## CUE5, Ubiquitin-binding protein CUE5, Saccharomyces cerevisiae

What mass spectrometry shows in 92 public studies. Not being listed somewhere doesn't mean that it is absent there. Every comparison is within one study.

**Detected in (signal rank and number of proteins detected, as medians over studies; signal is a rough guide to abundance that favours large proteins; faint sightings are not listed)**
- colonies [no. 430 of 2500 (1 study)]
- cultured cells [no. 820 of 3000 (82 studies, middle half 610 to 1100)]
- meiotic cells [no. 790 of 2600 (1 study)]

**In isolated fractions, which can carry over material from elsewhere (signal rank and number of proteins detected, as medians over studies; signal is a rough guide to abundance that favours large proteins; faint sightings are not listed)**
- cultured cells, crude membranes [no. 790 of 3500 (1 study)]
- cultured cells, soluble fraction [no. 720 of 2700 (1 study)]

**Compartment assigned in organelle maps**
- cytosol [yeast cells]

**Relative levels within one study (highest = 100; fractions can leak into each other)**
- fractions of cultured cells: whole 100, crude membranes 65, ER membranes, Rtn1 immunoisolation 16, carbonate-washed membranes 12
- fractions of cultured cells: cytosol 100, 12,000 g pellet 71, 24,000 g pellet 67, 78,000 g pellet 62, down to 3,000 g pellet 42

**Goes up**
- tunicamycin (4 h) vs untreated — wild-type Saccharomyces cerevisiae cells grown in SCD medium — 2× (n=4)
- tunicamycin (4 h) vs untreated, in rpn4 deletion cells — wild-type Saccharomyces cerevisiae cells grown in SCD medium — 1.6× (n=4)
- heat stress 37 °C for 30 min vs 25 °C, both with bortezomib — Saccharomyces cerevisiae cells in culture, treated with bortezomib — 1.6× (n=3)
- 37 °C for 60 min vs 25 °C, Hsf1-depleted Msn2/4-deleted cells — Saccharomyces cerevisiae cells — 1.7× (n=3)
- 8 mM DTT (2 h) vs untreated — whole-cell homogenate of Saccharomyces cerevisiae (strain SSY122) cells grown in SCD medium — 1.6× (n=3)
- 2 ug/ml tunicamycin (3 h) vs untreated — whole-cell homogenate of Saccharomyces cerevisiae (strain SSY122) cells grown in SCD medium — 1.7× (n=3)
- ethanol vs glucose as carbon source, wild type — Saccharomyces cerevisiae cells — 2× (n=4)
- prior heat shock vs no heat shock, 1 h glucose starvation — haploid Saccharomyces cerevisiae cells grown in SCD medium — 1.7× (n=4)
- 37 °C vs 23 °C in wild type — mitochondria isolated from Saccharomyces cerevisiae YPH499 cells — 2× (n=4)

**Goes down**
- 10 mM 3-AT (15 min) vs untreated, monosome fraction — sucrose gradient fractions of formaldehyde-crosslinked cytoplasmic extracts from Saccharomyces cerevisiae BY4741 cells — 2.7× (n=4)
- 2 h recovery vs YPE growth, wild type — Saccharomyces cerevisiae cells — 1.7× (n=3)
- rrp6 deletion vs wild type, both naive — Saccharomyces cerevisiae BY4741 rrp6 deletion cells vs Saccharomyces cerevisiae BY4741 wild-type cells — 1.8× (n=4)

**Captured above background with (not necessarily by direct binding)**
- His-Hsc82 pull-down vs untagged strain pull-down — cobalt-affinity pull-downs from UV-irradiated Saccharomyces cerevisiae W303 cells — 11× (n=3)

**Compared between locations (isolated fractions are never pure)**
- Elo3-isolated ER membranes vs whole cell lysate — Saccharomyces cerevisiae cells expressing Elo3 bait grown in SCD complete medium — 7.4× lower (n=3)
- Rtn1-isolated ER membranes vs whole cell lysate — Saccharomyces cerevisiae cells expressing Rtn1 bait grown in SCD complete medium — 6.2× lower (n=3)

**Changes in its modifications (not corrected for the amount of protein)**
- S10 phosphorylation (Q08412): rapamycin for 1 h vs untreated, in npr1 deletion cells — Saccharomyces cerevisiae cells grown in synthetic dextrose complete medium — 17× higher (n=3)
- S10 phosphorylation (Q08412): nitrogen starvation vs exponential growth, wild type — Saccharomyces cerevisiae wild-type cells grown in synthetic dextrose complete medium — 8.4× higher (n=6)
- S16 phosphorylation (Q08412): nitrogen starvation vs exponential growth, wild type — Saccharomyces cerevisiae wild-type cells grown in synthetic dextrose complete medium — 2× higher (n=6)
- S188 phosphorylation (Q08412): rapamycin for 1 h vs untreated, in npr1 deletion cells — Saccharomyces cerevisiae cells grown in synthetic dextrose complete medium — 2.2× higher (n=3)
- S188 phosphorylation (Q08412): nitrogen starvation vs exponential growth, wild type — Saccharomyces cerevisiae wild-type cells grown in synthetic dextrose complete medium — 5.7× higher (n=6)
- S188 phosphorylation (Q08412): starvation vs exponential growth — Saccharomyces cerevisiae BY4741 cells — 3.9× higher (n=2)
- S21 phosphorylation (Q08412): 8 days of starvation vs exponential growth, both untreated — Saccharomyces cerevisiae cells grown in SD medium — 2.2× higher (n=3)
- S220 phosphorylation (Q08412): 8 days of starvation vs exponential growth, both untreated — Saccharomyces cerevisiae cells grown in SD medium — 16× higher (n=3)
- S220 phosphorylation (Q08412): starvation vs exponential growth — Saccharomyces cerevisiae BY4741 cells — 5.7× higher (n=2)
- S225 phosphorylation (Q08412): 8 days of starvation vs exponential growth, both untreated — Saccharomyces cerevisiae cells grown in SD medium — quantified only in day 8 untreated (n=3)
- S227 phosphorylation (Q08412): starvation vs exponential growth — Saccharomyces cerevisiae BY4741 cells — 5.3× higher (n=2)
- S244 phosphorylation (Q08412): nitrogen starvation vs exponential growth, wild type — Saccharomyces cerevisiae wild-type cells grown in synthetic dextrose complete medium — 2.1× lower (n=6)
- S348 phosphorylation (Q08412): 8 days of starvation vs exponential growth, both untreated — Saccharomyces cerevisiae cells grown in SD medium — 3.3× higher (n=3)
- S351 phosphorylation (Q08412): 8 days of starvation vs exponential growth, both untreated — Saccharomyces cerevisiae cells grown in SD medium — 3.7× higher (n=3)
- S351 phosphorylation (Q08412): starvation vs exponential growth — Saccharomyces cerevisiae BY4741 cells — 1.8× higher (n=2)
- S61 phosphorylation (Q08412): starvation vs exponential growth — Saccharomyces cerevisiae BY4741 cells — 2.4× higher (n=2)
- S91 phosphorylation (Q08412): starvation vs exponential growth — Saccharomyces cerevisiae BY4741 cells — 2× higher (n=2)
- T167 phosphorylation (Q08412): nitrogen starvation vs exponential growth, wild type — Saccharomyces cerevisiae wild-type cells grown in synthetic dextrose complete medium — 1.9× lower (n=6)
- T346 phosphorylation (Q08412): 8 days of starvation vs exponential growth, both untreated — Saccharomyces cerevisiae cells grown in SD medium — 1.9× higher (n=3)
- T359 phosphorylation (Q08412): nocodazole mitotic arrest (90 min) vs early S-phase (30 min) after release from G1 — W303 Saccharomyces cerevisiae cells synchronized in G1 with alpha factor and released — 1.5× higher (n=3)
- T360 phosphorylation (Q08412): nitrogen starvation vs exponential growth, wild type — Saccharomyces cerevisiae wild-type cells grown in synthetic dextrose complete medium — 2.5× lower (n=6)
- T364 phosphorylation (Q08412): rim15 deletion vs wild type, both treated with rapamycin for 1 h — Saccharomyces cerevisiae cells grown in synthetic dextrose complete medium — 3.8× lower (n=3)
- T364 phosphorylation (Q08412): nocodazole mitotic arrest (90 min) vs early S-phase (30 min) after release from G1 — W303 Saccharomyces cerevisiae cells synchronized in G1 with alpha factor and released — 1.7× higher (n=3)
- T364 phosphorylation (Q08412): starvation vs exponential growth — Saccharomyces cerevisiae BY4741 cells — 10× lower (n=2)
- T367 phosphorylation (Q08412): rim15 deletion vs wild type, both treated with rapamycin for 1 h — Saccharomyces cerevisiae cells grown in synthetic dextrose complete medium — 2.8× lower (n=3)
- T367 phosphorylation (Q08412): nocodazole mitotic arrest (90 min) vs early S-phase (30 min) after release from G1 — W303 Saccharomyces cerevisiae cells synchronized in G1 with alpha factor and released — 3.9× higher (n=3)
- T367 phosphorylation (Q08412): nitrogen starvation vs exponential growth, wild type — Saccharomyces cerevisiae wild-type cells grown in synthetic dextrose complete medium — 1.6× lower (n=6)
- T384 phosphorylation (Q08412): rim15 deletion vs wild type, both treated with rapamycin for 1 h — Saccharomyces cerevisiae cells grown in synthetic dextrose complete medium — 2.7× lower (n=3)
- T384 phosphorylation (Q08412): nocodazole mitotic arrest (90 min) vs early S-phase (30 min) after release from G1 — W303 Saccharomyces cerevisiae cells synchronized in G1 with alpha factor and released — 2.4× higher (n=3)
- T50 phosphorylation (Q08412): starvation vs exponential growth — Saccharomyces cerevisiae BY4741 cells — 15× higher (n=2)
- T70 phosphorylation (Q08412): starvation vs exponential growth — Saccharomyces cerevisiae BY4741 cells — 8.1× higher (n=2)